# Detergent-extractable proteome of post-mortem human retina (superior-nasal region) from non-demented donors (RIPA extract) (rows 1–227 of 4553)

Superior-nasal retina from donors without dementia was first extracted with a mild, detergent-free buffer. The residue was then extracted with RIPA buffer, whose detergents release membrane and complex-bound proteins. Dim light is detected by rhodopsin, which sits in the disc membranes of rod outer segments.

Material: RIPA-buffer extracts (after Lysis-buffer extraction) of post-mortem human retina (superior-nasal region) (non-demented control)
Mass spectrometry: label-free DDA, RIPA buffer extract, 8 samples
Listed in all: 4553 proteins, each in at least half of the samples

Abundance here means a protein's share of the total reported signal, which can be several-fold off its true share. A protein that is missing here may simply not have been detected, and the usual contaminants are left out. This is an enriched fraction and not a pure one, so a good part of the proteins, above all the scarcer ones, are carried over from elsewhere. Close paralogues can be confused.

Symbol	Name	Amount (%)	Annotated in
GAPDH	Glyceraldehyde-3-phosphate dehydrogenase	2.8	cytoplasm and cytosol
ENO1	Alpha-enolase	2.8	cytoplasm and cell membrane
PKM	Pyruvate kinase PKM	2.2	cytoplasm and nucleus
CKB	Creatine kinase B-type	2.1	cytoplasm and cytosol
ENO2	Gamma-enolase	1.3	cytoplasm and cell membrane
ATP5F1A	ATP synthase F(1) complex subunit alpha, mitochondrial	1.2	mitochondrion and cell membrane
ATP5F1B	ATP synthase F(1) complex subunit beta, mitochondrial	1.2	mitochondrion
PGK1	Phosphoglycerate kinase 1	1.1	cytoplasm and cytosol
CA2	Carbonic anhydrase 2	0.94	cytoplasm and cell membrane
VIM	Vimentin	0.91	cytoplasm and cytoskeleton
TPI1	Triosephosphate isomerase	0.9	cytoplasm
BASP1	Brain acid soluble protein 1	0.85	cell membrane and cell projection
HK1	Hexokinase-1	0.67	mitochondrion and cytoplasm
ALDOC	Fructose-bisphosphate aldolase C	0.63	
VDAC1	Non-selective voltage-gated ion channel VDAC1	0.62	mitochondrion and cell membrane
NCAM1	Neural cell adhesion molecule 1	0.61	cell membrane and secreted
RCVRN	Recoverin	0.6	photoreceptor inner segment and cell projection
TALDO1	Transaldolase	0.57	nucleus and cytoplasm
SAG	S-arrestin	0.53	cell projection and cilium
LDHA	L-lactate dehydrogenase A chain	0.53	cytoplasm
CANX	Calnexin	0.52	endoplasmic reticulum and mitochondrion
ALDOA	Fructose-bisphosphate aldolase A	0.51	cytoplasm and myofibril
GOT2	Aspartate aminotransferase, mitochondrial	0.5	mitochondrion and cell membrane
ANXA6	Annexin A6	0.49	cytoplasm and melanosome
LMNB2	Lamin-B2	0.49	nucleus
ANXA5	Annexin A5	0.48	
RHO	Rhodopsin	0.45	membrane and cell projection
RLBP1	Retinaldehyde-binding protein 1	0.45	cytoplasm
RPE65	Retinoid isomerohydrolase	0.44	cytoplasm and cell membrane
SPTAN1	Spectrin alpha chain, non-erythrocytic 1	0.44	cytoplasm and cytoskeleton
ATP1A3	Sodium/potassium-transporting ATPase subunit alpha-3	0.43	cell membrane
HSPA8	Heat shock cognate 71 kDa protein	0.41	cytoplasm and melanosome
TF	Serotransferrin	0.4	secreted
TUBA1A	Tubulin alpha-1A chain	0.36	cytoplasm and cytoskeleton
VDAC2	Non-selective voltage-gated ion channel VDAC2	0.36	mitochondrion and membrane
PEBP1	Phosphatidylethanolamine-binding protein 1	0.35	cytoplasm
UQCRC1	Cytochrome b-c1 complex subunit 1, mitochondrial	0.34	mitochondrion
CRABP1	Cellular retinoic acid-binding protein 1	0.34	cytoplasm
LDHB	L-lactate dehydrogenase B chain	0.33	cytoplasm and mitochondrion
UQCRC2	Cytochrome b-c1 complex subunit 2, mitochondrial	0.32	mitochondrion
GPI	Glucose-6-phosphate isomerase	0.32	cytoplasm and secreted
COX4I1	Cytochrome c oxidase subunit 4 isoform 1, mitochondrial	0.32	mitochondrion
NDUFS1	NADH-ubiquinone oxidoreductase 75 kDa subunit, mitochondrial	0.31	mitochondrion
ACTB	Actin, cytoplasmic 1	0.31	cytoplasm and cytoskeleton
PRDX6	Peroxiredoxin-6	0.31	cytoplasm and lysosome
DPYSL2	Dihydropyrimidinase-related protein 2	0.3	cytoplasm and cytosol
SPTBN1	Spectrin beta chain, non-erythrocytic 1	0.3	cytoplasm and cytoskeleton
RPS8	Small ribosomal subunit protein eS8	0.28	cytoplasm and membrane
SFPQ	Splicing factor, proline- and glutamine-rich	0.27	nucleus and cytoplasm
GFAP	Glial fibrillary acidic protein	0.26	cytoplasm
PARK7	Parkinson disease protein 7	0.26	cell membrane and cytoplasm
YWHAZ	14-3-3 protein zeta/delta	0.26	cytoplasm and melanosome
MT-CO2	Cytochrome c oxidase subunit 2	0.26	mitochondrion
YWHAE	14-3-3 protein epsilon	0.26	nucleus and cytoplasm
CRYAB	Alpha-crystallin B chain	0.26	cytoplasm and nucleus
MAP2	Microtubule-associated protein 2	0.25	cytoplasm and cytoskeleton
TKT	Transketolase	0.24	
PADI2	Protein-arginine deiminase type-2	0.24	cytoplasm
PYGL	Glycogen phosphorylase, liver form	0.24	cytoplasm and cytosol
BSG	Basigin	0.23	melanosome and cell membrane
RTN4	Reticulon-4	0.23	endoplasmic reticulum and cell membrane
APOA1	Apolipoprotein A-I	0.23	secreted
ATP5PD	ATP synthase peripheral stalk subunit d, mitochondrial	0.23	mitochondrion
RBP3	Retinol-binding protein 3	0.23	secreted and extracellular space
CTSD	Cathepsin D	0.23	lysosome and melanosome
CS	Citrate synthase, mitochondrial	0.22	mitochondrion
LMAN2	Vesicular integral-membrane protein VIP36	0.22	endoplasmic reticulum and Golgi
EPB41L2	Band 4.1-like protein 2	0.22	cytoplasm and cytoskeleton
MAP1B	Microtubule-associated protein 1B	0.22	cytoplasm and cytoskeleton
NDUFB4	NADH dehydrogenase [ubiquinone] 1 beta subcomplex subunit 4	0.21	mitochondrion
KTN1	Kinectin	0.21	endoplasmic reticulum
MAP4	Microtubule-associated protein 4	0.21	cytoplasm and cytoskeleton
ACO2	Aconitate hydratase, mitochondrial	0.21	mitochondrion
COX5B	Cytochrome c oxidase subunit 5B, mitochondrial	0.21	mitochondrion
COX5A	Cytochrome c oxidase subunit 5A, mitochondrial	0.21	mitochondrion
HNRNPA2B1	Heterogeneous nuclear ribonucleoproteins A2/B1	0.21	nucleus and nucleoplasm
CALM3	Calmodulin-3	0.2	cytoplasm and cytoskeleton
ATP1A1	Sodium/potassium-transporting ATPase subunit alpha-1	0.2	cell membrane and basolateral cell membrane
GLUL	Glutamine synthetase	0.2	cytoplasm and cytosol
NME1	Nucleoside diphosphate kinase A	0.2	cytoplasm and nucleus
MDH1	Malate dehydrogenase, cytoplasmic	0.2	cytoplasm and cytosol
SERPINA1	Alpha-1-antitrypsin	0.19	secreted and endoplasmic reticulum
DDAH1	N(G),N(G)-dimethylarginine dimethylaminohydrolase 1	0.19	
EPHX1	Epoxide hydrolase 1	0.19	microsome membrane and endoplasmic reticulum
GNGT1	Guanine nucleotide-binding protein G(T) subunit gamma-T1	0.19	cell membrane
MDH2	Malate dehydrogenase, mitochondrial	0.19	mitochondrion
GOT1	Aspartate aminotransferase, cytoplasmic	0.18	cytoplasm
CADM2	Cell adhesion molecule 2	0.18	cell membrane and synapse
GANAB	Neutral alpha-glucosidase AB	0.18	endoplasmic reticulum and Golgi
AGL	Glycogen debranching enzyme	0.18	cytoplasm
PPIA	Peptidyl-prolyl cis-trans isomerase A	0.18	cytoplasm and secreted
CYB5R3	NADH-cytochrome b5 reductase 3	0.18	endoplasmic reticulum and mitochondrion
GSTP1	Glutathione S-transferase P	0.18	cytoplasm and mitochondrion
DPYSL3	Dihydropyrimidinase-related protein 3	0.18	cytoplasm and cell projection
ATP1B2	Sodium/potassium-transporting ATPase subunit beta-2	0.17	cell membrane
CRYM	Ketimine reductase mu-crystallin	0.17	cytoplasm
AKAP12	A-kinase anchor protein 12	0.17	cytoplasm and cell cortex
GNB1	Guanine nucleotide-binding protein G(I)/G(S)/G(T) subunit beta-1	0.17	
ATP1B1	Sodium/potassium-transporting ATPase subunit beta-1	0.17	cell membrane and apical cell membrane
NDUFV1	NADH dehydrogenase [ubiquinone] flavoprotein 1, mitochondrial	0.16	mitochondrion
PRDX2	Peroxiredoxin-2	0.16	cytoplasm
GNAO1	Guanine nucleotide-binding protein G(o) subunit alpha	0.16	cell membrane and membrane
ALDH9A1	4-trimethylaminobutyraldehyde dehydrogenase	0.16	cytoplasm and cytosol
CLTC	Clathrin heavy chain 1	0.16	cytoplasmic vesicle membrane and membrane
UQCRFS1	Cytochrome b-c1 complex subunit Rieske, mitochondrial	0.16	mitochondrion
CADM1	Cell adhesion molecule 1	0.15	cell membrane and synapse
GSN	Gelsolin	0.15	cytoplasm and cytoskeleton
CALU	Calumenin	0.15	endoplasmic reticulum and Golgi
CLIC6	Chloride intracellular channel protein 6	0.15	cytoplasm and cell membrane
PCYOX1	Prenylcysteine oxidase 1	0.15	lysosome
CYCS	Cytochrome c	0.15	mitochondrion
LAP3	Cytosol aminopeptidase	0.14	cytoplasm
ABCA4	Retinal-specific phospholipid-transporting ATPase ABCA4	0.14	membrane and endoplasmic reticulum
AHNAK	Neuroblast differentiation-associated protein AHNAK	0.14	nucleus
NMT1	Glycylpeptide N-tetradecanoyltransferase 1	0.14	cytoplasm and cytosol
HNRNPA1	Heterogeneous nuclear ribonucleoprotein A1	0.14	nucleus and cytoplasm
NDUFA9	NADH dehydrogenase [ubiquinone] 1 alpha subcomplex subunit 9, mitochondrial	0.14	mitochondrion
SLC29A1	Equilibrative nucleoside transporter 1	0.14	basolateral cell membrane and apical cell membrane
AHCY	Adenosylhomocysteinase	0.14	cytoplasm and melanosome
NPEPPS	Puromycin-sensitive aminopeptidase	0.14	cytoplasm and cytosol
STXBP1	Syntaxin-binding protein 1	0.14	cytoplasm and cytosol
ATP5PB	ATP synthase peripheral stalk subunit b, mitochondrial	0.13	mitochondrion
NDUFA13	NADH dehydrogenase [ubiquinone] 1 alpha subcomplex subunit 13	0.13	mitochondrion and nucleus
PLEC	Plectin	0.13	cytoplasm and cytoskeleton
BCL2L13	Bcl-2-like protein 13	0.13	mitochondrion and nucleus
NDUFS2	NADH dehydrogenase [ubiquinone] iron-sulfur protein 2, mitochondrial	0.13	mitochondrion
HSPA5	Endoplasmic reticulum chaperone BiP	0.13	endoplasmic reticulum and melanosome
GPD2	Glycerol-3-phosphate dehydrogenase, mitochondrial	0.13	mitochondrion
PDIA3	Protein disulfide-isomerase A3	0.13	endoplasmic reticulum and melanosome
CA14	Carbonic anhydrase 14	0.13	membrane
MARCKS	Myristoylated alanine-rich C-kinase substrate	0.13	cell membrane and cytoplasm
PGAM1	Phosphoglycerate mutase 1	0.13	
IMPG2	Interphotoreceptor matrix proteoglycan 2	0.13	photoreceptor outer segment membrane and photoreceptor inner segment membrane
APOE	Apolipoprotein E	0.13	secreted and extracellular space
PRDX1	Peroxiredoxin-1	0.13	cytoplasm and melanosome
ATP5PO	ATP synthase peripheral stalk subunit OSCP, mitochondrial	0.13	mitochondrion
STX3	Syntaxin-3	0.13	apical cell membrane and nucleus
COX6C	Cytochrome c oxidase subunit 6C	0.13	mitochondrion
HNRNPK	Heterogeneous nuclear ribonucleoprotein K	0.13	cytoplasm and nucleus
ATP6V1G2	V-type proton ATPase subunit G 2	0.13	melanosome and cytoplasmic vesicle
GC	Vitamin D-binding protein	0.12	secreted
PREP	Prolyl endopeptidase	0.12	cytoplasm
SLC2A1	Solute carrier family 2, facilitated glucose transporter member 1	0.12	cell membrane and melanosome
CALR	Calreticulin	0.12	endoplasmic reticulum and cytoplasm
RDH11	Retinol dehydrogenase 11	0.12	endoplasmic reticulum
IMPG1	Interphotoreceptor matrix proteoglycan 1	0.12	cell projection and cilium
AHNAK2	Protein AHNAK2	0.12	nucleus
FSCN1	Fascin	0.12	cytoplasm and cytosol
HMGB1	High mobility group protein B1	0.12	nucleus and chromosome
HSPA4	Heat shock 70 kDa protein 4	0.12	cytoplasm
TOMM70	Mitochondrial import receptor subunit TOM70	0.12	mitochondrion
SCRN1	Secernin-1	0.11	cytoplasm
H4C1	Histone H4	0.11	nucleus and chromosome
HSP90AA1	Heat shock protein HSP 90-alpha	0.11	nucleus and cytoplasm
ACTBL2	Beta-actin-like protein 2	0.11	cytoplasm and cytoskeleton
IMMT	MICOS complex subunit MIC60	0.11	mitochondrion
NCL	Nucleolin	0.11	nucleus and nucleolus
CCT6A	T-complex protein 1 subunit zeta	0.11	cytoplasm
COMT	Catechol O-methyltransferase	0.11	cytoplasm and cell membrane
NDUFS3	NADH dehydrogenase [ubiquinone] iron-sulfur protein 3, mitochondrial	0.11	mitochondrion
HMGB2	High mobility group protein B2	0.11	nucleus and chromosome
PRPH2	Peripherin-2	0.11	membrane and cell projection
GNAT1	Guanine nucleotide-binding protein G(t) subunit alpha-1	0.11	cell projection and cilium
POR	NADPH--cytochrome P450 reductase	0.11	endoplasmic reticulum
PACSIN1	Protein kinase C and casein kinase substrate in neurons protein 1	0.11	cytoplasm and cell projection
WDR1	WD repeat-containing protein 1	0.1	cytoplasm and cytoskeleton
PCBP4	Poly(rC)-binding protein 4	0.1	cytoplasm
PGD	6-phosphogluconate dehydrogenase, decarboxylating	0.1	cytoplasm
ATP6V1B2	V-type proton ATPase subunit B, brain isoform	0.1	apical cell membrane and melanosome
ATP6V1A	V-type proton ATPase catalytic subunit A	0.1	cytoplasm and cytosol
RPN1	Dolichyl-diphosphooligosaccharide--protein glycosyltransferase subunit 1	0.1	endoplasmic reticulum and melanosome
SLC1A3	Excitatory amino acid transporter 1	0.1	cell membrane
CNTN1	Contactin-1	0.1	cell membrane
CYC1	Cytochrome c1, heme protein, mitochondrial	0.1	mitochondrion
ACAT1	Acetyl-CoA acetyltransferase, mitochondrial	0.1	mitochondrion
HSPA9	Stress-70 protein, mitochondrial	0.1	mitochondrion and nucleus
RBP1	Retinol-binding protein 1	0.099	cytoplasm and lipid droplet
DYNC1H1	Cytoplasmic dynein 1 heavy chain 1	0.098	cytoplasm and cytoskeleton
CKMT1A	Creatine kinase U-type, mitochondrial	0.098	mitochondrion
PYGB	Glycogen phosphorylase, brain form	0.098	
PSAP	Prosaposin	0.098	lysosome and secreted
ESD	S-formylglutathione hydrolase	0.097	cytoplasm and cytoplasmic vesicle
GPRIN1	G protein-regulated inducer of neurite outgrowth 1	0.097	cell membrane and cell projection
HSP90B1	Endoplasmin	0.097	endoplasmic reticulum and sarcoplasmic reticulum lumen
CRMP1	Dihydropyrimidinase-related protein 1	0.097	cytoplasm and cytoskeleton
VCP	Transitional endoplasmic reticulum ATPase	0.096	cytoplasm and cytosol
MAOA	Amine oxidase [flavin-containing] A	0.096	mitochondrion
CNDP2	Cytosolic non-specific dipeptidase	0.095	cytoplasm
ATP5F1C	ATP synthase F(1) complex subunit gamma, mitochondrial	0.095	mitochondrion
DBI	Acyl-CoA-binding protein	0.095	endoplasmic reticulum and Golgi
PGM2	Phosphopentomutase	0.094	cytoplasm and cytosol
HSPA1B	Heat shock 70 kDa protein 1B	0.092	cytoplasm and cytoskeleton
ARL6IP5	PRA1 family protein 3	0.092	endoplasmic reticulum and cell membrane
PPA1	Inorganic pyrophosphatase	0.092	cytoplasm
FLNA	Filamin-A	0.091	cytoplasm and cell cortex
UCHL1	Ubiquitin carboxyl-terminal hydrolase isozyme L1	0.09	cytoplasm and endoplasmic reticulum
PGRMC1	Membrane-associated progesterone receptor component 1	0.09	microsome membrane and smooth endoplasmic reticulum membrane
GLO1	Lactoylglutathione lyase	0.09	
CLTA	Clathrin light chain A	0.089	cytoplasmic vesicle membrane and membrane
RDH5	Retinol dehydrogenase 5	0.089	endoplasmic reticulum
ROM1	Rod outer segment membrane protein 1	0.089	photoreceptor inner segment membrane and photoreceptor outer segment membrane
PLXNB2	Plexin-B2	0.088	cell membrane
RGR	RPE-retinal G protein-coupled receptor	0.088	membrane
HSPD1	60 kDa heat shock protein, mitochondrial	0.088	mitochondrion
FH	Fumarate hydratase, mitochondrial	0.087	mitochondrion and cytoplasm
SDHA	Succinate dehydrogenase [ubiquinone] flavoprotein subunit, mitochondrial	0.087	mitochondrion
STIP1	Stress-induced-phosphoprotein 1	0.086	cytoplasm and nucleus
SLC3A2	Amino acid transporter heavy chain SLC3A2	0.086	apical cell membrane and cell membrane
LSAMP	Limbic system-associated membrane protein	0.086	cell membrane
CROCC	Rootletin	0.085	cytoplasm and cytoskeleton
GDI1	Rab GDP dissociation inhibitor alpha	0.085	cytoplasm and Golgi
A2M	Alpha-2-macroglobulin	0.085	secreted
NDUFB7	NADH dehydrogenase [ubiquinone] 1 beta subcomplex subunit 7	0.084	mitochondrion
ALDH3A2	Aldehyde dehydrogenase family 3 member A2	0.084	microsome membrane and endoplasmic reticulum
CP	Ceruloplasmin	0.083	secreted
NPM1	Nucleophosmin	0.083	nucleus and nucleolus
MAP6	Microtubule-associated protein 6	0.082	cytoplasm and cytoskeleton
VPS35	Vacuolar protein sorting-associated protein 35	0.082	cytoplasm and membrane
NHERF1	Na(+)/H(+) exchange regulatory cofactor NHE-RF1	0.082	cytoplasm and apical cell membrane
RS1	Retinoschisin	0.081	secreted and cell membrane
TPP2	Tripeptidyl-peptidase 2	0.081	cytoplasm and nucleus
AQP4	Aquaporin-4	0.081	cell membrane and basolateral cell membrane
HNRNPD	Heterogeneous nuclear ribonucleoprotein D0	0.081	nucleus and cytoplasm
SLTM	SAFB-like transcription modulator	0.081	nucleus
UBA1	Ubiquitin-like modifier-activating enzyme 1	0.081	cytoplasm and mitochondrion
P4HB	Protein disulfide-isomerase	0.08	endoplasmic reticulum and melanosome
ANK2	Ankyrin-2	0.08	cytoplasm and cytoskeleton

Values are each protein's share of total measured intensity, not absolute amounts. Phototransduction proteins such as rhodopsin, S-arrestin and recoverin rank high, together with mitochondrial ATP synthase and respiratory-chain subunits. The visual-cycle proteins RPE65 and RLBP1 also rank high; RPE65 is specific to the retinal pigment epithelium, so some epithelium came along with the retina.